## Chlorocebus sabaeus ANP32E, Acidic nuclear phosphoprotein 32 family member E

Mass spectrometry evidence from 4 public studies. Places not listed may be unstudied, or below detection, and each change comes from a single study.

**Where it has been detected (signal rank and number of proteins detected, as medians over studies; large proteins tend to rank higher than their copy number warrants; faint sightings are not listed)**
• COS-7 cells | no. 580 of 7900 (1 study)
• Vero E6 cells (Chlorocebus sabaeus with Severe acute respiratory syndrome coronavirus 2) | no. 2100 of 4400 (3 studies, 1100 to 4300)
• Vero E6 cells | no. 2400 of 5100 (2 studies, 570 to 4300)